Bifunctional purine biosynthesis protein ATIC (ATIC), Felis catus

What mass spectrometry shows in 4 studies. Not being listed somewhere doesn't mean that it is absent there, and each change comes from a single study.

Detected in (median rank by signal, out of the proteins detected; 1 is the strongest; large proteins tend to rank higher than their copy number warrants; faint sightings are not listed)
- renal cortex  rank 260 of 2600 (1 study)
- brain  rank 250 of 1300 (1 study)
- renal medulla  rank 360 of 2400 (1 study)
- oocytes  rank 960 of 3200 (1 study)
- skeletal muscle  rank 880 of 2100 (1 study)
- connective tissue  rank 940 of 1800 (1 study)